**Protein content of purified recombinant Ebola virus particles grown in human HuH7 hepatoma cells [1-221 of 3326]**

Recombinant wild-type Zaire ebolavirus was grown in the human hepatoma cell line HuH7. Virus particles were purified from the culture as for cryo-electron microscopy, then inactivated by boiling in SDS before digestion and label-free mass spectrometry. The Ebola virion is built from seven structural proteins: the nucleoprotein NP, the polymerase cofactor VP35, the transcription activator VP30, the polymerase L (which together form the nucleocapsid), the matrix proteins VP40 and VP24, and the surface glycoprotein GP.

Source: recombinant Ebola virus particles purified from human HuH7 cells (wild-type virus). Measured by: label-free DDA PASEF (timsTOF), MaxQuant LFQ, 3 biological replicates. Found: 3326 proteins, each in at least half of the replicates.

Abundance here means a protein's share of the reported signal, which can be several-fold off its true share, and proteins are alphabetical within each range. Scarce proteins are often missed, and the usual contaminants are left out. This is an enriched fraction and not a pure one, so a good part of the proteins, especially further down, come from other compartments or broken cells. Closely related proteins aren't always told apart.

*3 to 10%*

| gene | protein name | organism | known location |
| --- | --- | --- | --- |
| H4C1 | Histone H4 | Homo sapiens | nucleus and chromosome |
| NP | Nucleoprotein | Zaire ebolavirus | virion and host cytoplasm |
| VP30 | Transcriptional activator VP30 | Zaire ebolavirus | virion and host cytoplasm |
| VP35 | Polymerase cofactor VP35 | Zaire ebolavirus | virion and host cytoplasm |
| VP40 | Matrix protein VP40 | Zaire ebolavirus | host cytoplasm and host cell membrane |

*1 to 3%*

| gene | description | matched species | known location |
| --- | --- | --- | --- |
| ACTG1 | Actin, cytoplasmic 2 | Homo sapiens | cytoplasm and cytoskeleton |
| GAPDH | Glyceraldehyde-3-phosphate dehydrogenase | Homo sapiens | cytoplasm and cytosol |
| GP | Envelope glycoprotein | Zaire ebolavirus | virion membrane and host cell membrane |
| H2AC14/H2AC12/H2AJ/… | Histone H2A type 1-J | Homo sapiens | nucleus and chromosome |
| H2BC14/H2BC15/H2BC9/… | Histone H2B type 1-M | Homo sapiens | nucleus and chromosome |
| RPS27A/UBA52/UBB/… | Ubiquitin-ribosomal protein eS31 fusion protein | Homo sapiens | cytoplasm and nucleus |
| TUBA1B | Tubulin alpha-1B chain | Homo sapiens | cytoplasm and cytoskeleton |
| VP24 | Membrane-associated protein VP24 | Zaire ebolavirus | virion membrane and host cell membrane |

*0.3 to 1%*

| gene name | description | matched species | known location |
| --- | --- | --- | --- |
| ACTC1/ACTA2/ACTG2/… | Actin, alpha cardiac muscle 1 | Homo sapiens | cytoplasm and cytoskeleton |
| EEF1A1/EEF1A1P5 | Elongation factor 1-alpha 1 | Homo sapiens | cytoplasm and nucleus |
| H3C1/H3-4/H3-5 | Histone H3.1 | Homo sapiens | nucleus and chromosome |
| HSP90AB1 | Heat shock protein HSP 90-beta | Homo sapiens | cytoplasm and melanosome |
| HSPA8 | Heat shock cognate 71 kDa protein | Homo sapiens | cytoplasm and melanosome |
| L | RNA-directed RNA polymerase L | Zaire ebolavirus | virion and host cytoplasm |
| RPL13 | Large ribosomal subunit protein eL13 | Homo sapiens | cytoplasm |
| RPL14 | Large ribosomal subunit protein eL14 | Homo sapiens | cytoplasm |
| RPL15 | Large ribosomal subunit protein eL15 | Homo sapiens | cytoplasm |
| RPL18 | Large ribosomal subunit protein eL18 | Homo sapiens | cytoplasm and cytosol |
| RPL22 | Large ribosomal subunit protein eL22 | Homo sapiens | cytoplasm |
| RPL27A | Large ribosomal subunit protein uL15 | Homo sapiens | cytoplasm |
| RPL4 | Large ribosomal subunit protein uL4 | Homo sapiens | cytoplasm |
| RPL7 | Large ribosomal subunit protein uL30 | Homo sapiens | cytoplasm |
| RPL7A | Large ribosomal subunit protein eL8 | Homo sapiens | cytoplasm |
| RPS16 | Small ribosomal subunit protein uS9 | Homo sapiens | cytoplasm and nucleus |
| RPS2 | Small ribosomal subunit protein uS5 | Homo sapiens | cytoplasm and nucleus |
| RPS25 | Small ribosomal subunit protein eS25 | Homo sapiens | cytoplasm |
| RPS26/RPS26P11 | Small ribosomal subunit protein eS26 | Homo sapiens | cytoplasm and cytosol |
| RPS3A | Small ribosomal subunit protein eS1 | Homo sapiens | cytoplasm and nucleus |
| RPS6 | Small ribosomal subunit protein eS6 | Homo sapiens | cytoplasm and nucleus |
| RPS8 | Small ribosomal subunit protein eS8 | Homo sapiens | cytoplasm and membrane |
| RPS9 | Small ribosomal subunit protein uS4 | Homo sapiens | cytoplasm and nucleus |
| TUBB | Tubulin beta chain | Homo sapiens | cytoplasm and cytoskeleton |
| TUBB2A | Tubulin beta-2A chain | Homo sapiens | cytoplasm and cytoskeleton |
| TUBB4B | Tubulin beta-4B chain | Homo sapiens | cytoplasm and cytoskeleton |

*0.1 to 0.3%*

| gene | protein | known location |
| --- | --- | --- |
| AKAP13 | A-kinase anchor protein 13 | cytoplasm and cytosol |
| ANXA2/ANXA2P2 | Annexin A2 | secreted and extracellular space |
| APOE | Apolipoprotein E | secreted and extracellular space |
| ARF1/ARF3 | ADP-ribosylation factor 1 | Golgi and synapse |
| ATP1A1 | Sodium/potassium-transporting ATPase subunit alpha-1 | cell membrane and basolateral cell membrane |
| ATP1B1 | Sodium/potassium-transporting ATPase subunit beta-1 | cell membrane and apical cell membrane |
| CAMSAP3 | Calmodulin-regulated spectrin-associated protein 3 | cytoplasm and cytoskeleton |
| CANX | Calnexin | endoplasmic reticulum and mitochondrion |
| CFL1 | Cofilin-1 | nucleus and cytoplasm |
| CLIC1 | Chloride intracellular channel protein 1 | nucleus and cytoplasm |
| CLTC | Clathrin heavy chain 1 | cytoplasmic vesicle membrane and membrane |
| DDX1 | ATP-dependent RNA helicase DDX1 | nucleus and cytoplasm |
| DDX17 | Probable ATP-dependent RNA helicase DDX17 | nucleus and nucleolus |
| EBP | 3-beta-hydroxysteroid-Delta(8),Delta(7)-isomerase | endoplasmic reticulum and nucleus |
| EEF1G | Elongation factor 1-gamma |  |
| EEF2 | Elongation factor 2 | cytoplasm and nucleus |
| EIF4A1 | Eukaryotic initiation factor 4A-I | cytoplasm and perinuclear region |
| FAM151A | Protein FAM151A | membrane |
| FASN | Fatty acid synthase | cytoplasm and melanosome |
| GPC3 | Glypican-3 | cell membrane |
| H1-4 | Histone H1.4 | nucleus and chromosome |
| H1-5 | Histone H1.5 | nucleus and chromosome |
| H2AC6/H2AC25/H2AC4 | Histone H2A type 1-C | nucleus and chromosome |
| H2BC21/H2BC3/H2BC17/… | Histone H2B type 2-E | nucleus and chromosome |
| HNRNPC/HNRNPCL1/HNRNPCL2/… | Heterogeneous nuclear ribonucleoproteins C1/C2 | nucleus |
| HNRNPH1 | Heterogeneous nuclear ribonucleoprotein H | nucleus and nucleoplasm |
| HNRNPK | Heterogeneous nuclear ribonucleoprotein K | cytoplasm and nucleus |
| HNRNPM | Heterogeneous nuclear ribonucleoprotein M | nucleus and nucleolus |
| HNRNPU | Heterogeneous nuclear ribonucleoprotein U | nucleus and chromosome |
| HSP90B1 | Endoplasmin | endoplasmic reticulum and sarcoplasmic reticulum lumen |
| HSPA1B/HSPA1A | Heat shock 70 kDa protein 1B | cytoplasm and cytoskeleton |
| HSPA5 | Endoplasmic reticulum chaperone BiP | endoplasmic reticulum and melanosome |
| HSPA6/HSPA7 | Heat shock 70 kDa protein 6 |  |
| HSPD1 | 60 kDa heat shock protein, mitochondrial | mitochondrion |
| IGF2BP1 | Insulin-like growth factor 2 mRNA-binding protein 1 | nucleus and cytoplasm |
| ITGB1 | Integrin beta-1 | cell membrane and cell projection |
| MSH6 | DNA mismatch repair protein Msh6 | nucleus and chromosome |
| MYH9 | Myosin-9 | cytoplasm and cytoskeleton |
| NQO1 | NAD(P)H dehydrogenase [quinone] 1 | cytoplasm and cytosol |
| ORC4 | Origin recognition complex subunit 4 | nucleus |
| PARP1 | Poly [ADP-ribose] polymerase 1 | chromosome and nucleus |
| PDIA3 | Protein disulfide-isomerase A3 | endoplasmic reticulum and melanosome |
| PFN1 | Profilin-1 | cytoplasm and cytoskeleton |
| PKM | Pyruvate kinase PKM | cytoplasm and nucleus |
| PPIA | Peptidyl-prolyl cis-trans isomerase A | cytoplasm and secreted |
| RAB1B | Ras-related protein Rab-1B | cytoplasm and membrane |
| RAB6A | Ras-related protein Rab-6A | Golgi and cytoplasmic vesicle |
| RACK1 | Small ribosomal subunit protein RACK1 | cell membrane and cytoplasm |
| RAN | GTP-binding nuclear protein Ran | nucleus and cytoplasm |
| RHOF | Rho-related GTP-binding protein RhoF | cell membrane and cytoplasm |
| RPL10 | Large ribosomal subunit protein uL16 | cytoplasm |
| RPL11 | Large ribosomal subunit protein uL5 | nucleus and nucleolus |
| RPL13A | Large ribosomal subunit protein uL13 | cytoplasm |
| RPL17 | Large ribosomal subunit protein uL22 | cytoplasm |
| RPL18A | Large ribosomal subunit protein eL20 | cytoplasm |
| RPL19 | Large ribosomal subunit protein eL19 | cytoplasm |
| RPL21 | Large ribosomal subunit protein eL21 | cytoplasm and cytosol |
| RPL23 | Large ribosomal subunit protein uL14 | cytoplasm |
| RPL23A | Large ribosomal subunit protein uL23 | cytoplasm and nucleus |
| RPL24 | Large ribosomal subunit protein eL24 | cytoplasm |
| RPL27 | Large ribosomal subunit protein eL27 | cytoplasm and cytosol |
| RPL28 | Large ribosomal subunit protein eL28 | cytoplasm |
| RPL3 | Large ribosomal subunit protein uL3 | nucleus and nucleolus |
| RPL30 | Large ribosomal subunit protein eL30 | cytoplasm |
| RPL34 | Large ribosomal subunit protein eL34 | cytoplasm and cytosol |
| RPL35 | Large ribosomal subunit protein uL29 | cytoplasm |
| RPL36 | Large ribosomal subunit protein eL36 | cytoplasm and cytosol |
| RPL5 | Large ribosomal subunit protein uL18 | cytoplasm and nucleus |
| RPL6 | Large ribosomal subunit protein eL6 | cytoplasm and cytosol |
| RPL8 | Large ribosomal subunit protein uL2 | cytoplasm |
| RPL9 | Large ribosomal subunit protein uL6 | cytoplasm |
| RPLP0/RPLP0P6 | Large ribosomal subunit protein uL10 | nucleus and cytoplasm |
| RPS11 | Small ribosomal subunit protein uS17 | cytoplasm and nucleus |
| RPS13 | Small ribosomal subunit protein uS15 | cytoplasm and nucleus |
| RPS14 | Small ribosomal subunit protein uS11 | cytoplasm and nucleus |
| RPS15A | Small ribosomal subunit protein uS8 | cytoplasm and nucleus |
| RPS18 | Small ribosomal subunit protein uS13 | cytoplasm |
| RPS20 | Small ribosomal subunit protein uS10 | cytoplasm |
| RPS23 | Small ribosomal subunit protein uS12 | cytoplasm and cytosol |
| RPS24 | Small ribosomal subunit protein eS24 | cytoplasm and nucleus |
| RPS27 | Small ribosomal subunit protein eS27 | cytoplasm and nucleus |
| RPS3 | Small ribosomal subunit protein uS3 | cytoplasm and nucleus |
| RPS4X | Small ribosomal subunit protein eS4, X isoform | cytoplasm and nucleus |
| RPS5 | Small ribosomal subunit protein uS7 | cytoplasm and nucleus |
| RPS7 | Small ribosomal subunit protein eS7 | cytoplasm and cytoskeleton |
| RPSA | Small ribosomal subunit protein uS2 | cell membrane and cytoplasm |
| SRSF3 | Serine/arginine-rich splicing factor 3 | nucleus and cytoplasm |
| TFRC | Transferrin receptor protein 1 | cell membrane and melanosome |
| TTN | Titin | cytoplasm and nucleus |

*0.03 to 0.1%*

| gene | name | known location |
| --- | --- | --- |
| ACSL4 | Long-chain-fatty-acid--CoA ligase 4 | mitochondrion and peroxisome |
| AGRN | Agrin | secreted and extracellular space |
| AHCY | Adenosylhomocysteinase | cytoplasm and melanosome |
| ANXA5 | Annexin A5 |  |
| ANXA6 | Annexin A6 | cytoplasm and melanosome |
| ATP2B1 | Plasma membrane calcium-transporting ATPase 1 | cell membrane and basolateral cell membrane |
| ATP5F1A | ATP synthase F(1) complex subunit alpha, mitochondrial | mitochondrion and cell membrane |
| ATP5F1B | ATP synthase F(1) complex subunit beta, mitochondrial | mitochondrion |
| BCAM | Basal cell adhesion molecule | cell membrane |
| BSG | Basigin | melanosome and cell membrane |
| CALR | Calreticulin | endoplasmic reticulum and cytoplasm |
| CCT2 | T-complex protein 1 subunit beta | cytoplasm |
| CCT3 | T-complex protein 1 subunit gamma | cytoplasm |
| CCT4 | T-complex protein 1 subunit delta | cytoplasm and melanosome |
| CCT6A | T-complex protein 1 subunit zeta | cytoplasm |
| CCT8 | T-complex protein 1 subunit theta | cytoplasm and cytoskeleton |
| CKAP4 | Cytoskeleton-associated protein 4 | endoplasmic reticulum and cell membrane |
| CLDN1 | Claudin-1 | cell junction and tight junction |
| COL18A1 | Collagen alpha-1(XVIII) chain | secreted and extracellular space |
| CSNK2A1/CSNK2A3 | Casein kinase II subunit alpha | nucleus |
| DDOST | Dolichyl-diphosphooligosaccharide--protein glycosyltransferase 48 kDa subunit | endoplasmic reticulum |
| DDX3X/DDX3Y | ATP-dependent RNA helicase DDX3X | cell membrane and nucleus |
| DHCR24 | Delta(24)-sterol reductase | endoplasmic reticulum and Golgi |
| DHCR7 | 7-dehydrocholesterol reductase | endoplasmic reticulum |
| DYNLL1 | Dynein light chain 1, cytoplasmic | cytoplasm and cytoskeleton |
| ENO1 | Alpha-enolase | cytoplasm and cell membrane |
| EPRS1 | Bifunctional glutamate/proline--tRNA ligase | cytoplasm and cytosol |
| GNAS | Guanine nucleotide-binding protein G(s) subunit alpha isoforms XLas | cell membrane and apical cell membrane |
| HNRNPD | Heterogeneous nuclear ribonucleoprotein D0 | nucleus and cytoplasm |
| HNRNPL | Heterogeneous nuclear ribonucleoprotein L | nucleus and nucleoplasm |
| HNRNPR | Heterogeneous nuclear ribonucleoprotein R | nucleus and microsome |
| HSP90AA1 | Heat shock protein HSP 90-alpha | nucleus and cytoplasm |
| HSP90AB2P | Putative heat shock protein HSP 90-beta 2 | cytoplasm |
| HSPA9 | Stress-70 protein, mitochondrial | mitochondrion and nucleus |
| HSPB1 | Heat shock protein beta-1 | cytoplasm and nucleus |
| HSPE1 | 10 kDa heat shock protein, mitochondrial | mitochondrion |
| ICAM1 | Intercellular adhesion molecule 1 | membrane |
| IMPDH2 | Inosine-5'-monophosphate dehydrogenase 2 | cytoplasm and nucleus |
| ITCH | E3 ubiquitin-protein ligase Itchy homolog | cell membrane and cytoplasm |
| KEAP1 | Kelch-like ECH-associated protein 1 | cytoplasm and nucleus |
| KHDRBS1 | KH domain-containing, RNA-binding, signal transduction-associated protein 1 | nucleus and cytoplasm |
| KRT19 | Keratin, type I cytoskeletal 19 |  |
| LAMP1 | Lysosome-associated membrane glycoprotein 1 | lysosome and endosome membrane |
| LSM14A | Protein LSM14 homolog A | cytoplasm and p-body |
| MLF2 | Myeloid leukemia factor 2 | cytoplasm and nucleus |
| MRPL47 | Large ribosomal subunit protein uL29m | mitochondrion |
| MRTO4 | mRNA turnover protein 4 homolog | nucleus and nucleolus |
| NAP1L1 | Nucleosome assembly protein 1-like 1 | nucleus and melanosome |
| NONO | Non-POU domain-containing octamer-binding protein | nucleus and nucleolus |
| NPM1 | Nucleophosmin | nucleus and nucleolus |
| P4HB | Protein disulfide-isomerase | endoplasmic reticulum and melanosome |
| PABPC1 | Polyadenylate-binding protein 1 | cytoplasm and stress granule |
| PCBP1 | Poly(rC)-binding protein 1 | nucleus and cytoplasm |
| PCBP2 | Poly(rC)-binding protein 2 | nucleus and cytoplasm |
| PDCD6IP | Programmed cell death 6-interacting protein | cytoplasm and cytosol |
| PDIA4 | Protein disulfide-isomerase A4 | endoplasmic reticulum and melanosome |
| PHGDH | D-3-phosphoglycerate dehydrogenase |  |
| PPIB | Peptidyl-prolyl cis-trans isomerase B | virion and endoplasmic reticulum |
| PRDX1 | Peroxiredoxin-1 | cytoplasm and melanosome |
| PRKDC | DNA-dependent protein kinase catalytic subunit | nucleus and nucleolus |
| RAB11B | Ras-related protein Rab-11B | recycling endosome membrane and cytoplasmic vesicle |
| RAB7A | Ras-related protein Rab-7a | cytoplasmic vesicle and phagosome membrane |
| RAP1B/RAP1BL | Ras-related protein Rap-1b | cell membrane and cytoplasm |
| RPL12 | Large ribosomal subunit protein uL11 | cytoplasm |
| RPL26 | Large ribosomal subunit protein uL24 | cytoplasm |
| RPL31 | Large ribosomal subunit protein eL31 | cytoplasm |
| RPL32 | Large ribosomal subunit protein eL32 | cytoplasm |
| RPL35A | Large ribosomal subunit protein eL33 | cytoplasm |
| RPL37A | Large ribosomal subunit protein eL43 | cytoplasm |
| RPN1 | Dolichyl-diphosphooligosaccharide--protein glycosyltransferase subunit 1 | endoplasmic reticulum and melanosome |
| RPN2 | Dolichyl-diphosphooligosaccharide--protein glycosyltransferase subunit 2 | endoplasmic reticulum |
| RPS10 | Small ribosomal subunit protein eS10 | cytoplasm and nucleus |
| RPS17 | Small ribosomal subunit protein eS17 | cytoplasm and nucleus |
| RRBP1 | Ribosome-binding protein 1 | endoplasmic reticulum |
| RTN4 | Reticulon-4 | endoplasmic reticulum and cell membrane |
| SLC1A5 | Neutral amino acid transporter B(0) | cell membrane and melanosome |
| SLC25A3 | Solute carrier family 25 member 3 | mitochondrion |
| SLC38A2 | Sodium-coupled neutral amino acid symporter 2 | cell membrane |
| SLC39A14 | Metal cation symporter ZIP14 | cell membrane and apical cell membrane |
| SLC3A2 | Amino acid transporter heavy chain SLC3A2 | apical cell membrane and cell membrane |
| SNRNP70 | U1 small nuclear ribonucleoprotein 70 kDa | nucleus and nucleoplasm |
| SRSF7 | Serine/arginine-rich splicing factor 7 | nucleus and cytoplasm |
| STOM | Stomatin | cell membrane and cytoplasm |
| SUPT16H | FACT complex subunit SPT16 | nucleus and chromosome |
| TOP1 | DNA topoisomerase 1 | nucleus and nucleolus |
| TRA2B | Transformer-2 protein homolog beta | nucleus |
| TUBA1C | Tubulin alpha-1C chain | cytoplasm and cytoskeleton |
| UGDH | UDP-glucose 6-dehydrogenase |  |
| USP24 | Ubiquitin carboxyl-terminal hydrolase 24 |  |
| WDR1 | WD repeat-containing protein 1 | cytoplasm and cytoskeleton |
| XRCC6 | X-ray repair cross-complementing protein 6 | nucleus and chromosome |
| YBX1 | Y-box-binding protein 1 | cytoplasm and nucleus |
| YWHAZ | 14-3-3 protein zeta/delta | cytoplasm and melanosome |

All seven viral structural proteins rank near the top, led by the matrix protein VP40 and the nucleoprotein NP, with the large polymerase L lower, as expected for a protein present in few copies per particle. Values are each protein's share of the total protein signal, not absolute amounts. The many host proteins, including histones, ribosomal proteins, actin and tubulin, are probably largely cellular material and vesicles that co-purify with virions rather than confirmed virion components.